## SERPINE1 mRNA binding protein 1 (SERBP1) in Macaca mulatta

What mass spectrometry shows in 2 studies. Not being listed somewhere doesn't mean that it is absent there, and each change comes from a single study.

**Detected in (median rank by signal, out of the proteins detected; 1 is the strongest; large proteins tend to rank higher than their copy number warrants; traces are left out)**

* facial skin: rank 760 of 3400 (1 study)
* spleen: rank 1100 of 6400 (1 study)
* skeletal muscle: rank 1200 of 2000 (1 study)
* skin of back: rank 1900 of 5300 (1 study)
* femoral artery: rank 1700 of 3500 (1 study)

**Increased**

* gestation day 110 vs day 85 [albumin-depleted amniotic fluid from pregnant rhesus macaques]: 1.4× (n=7)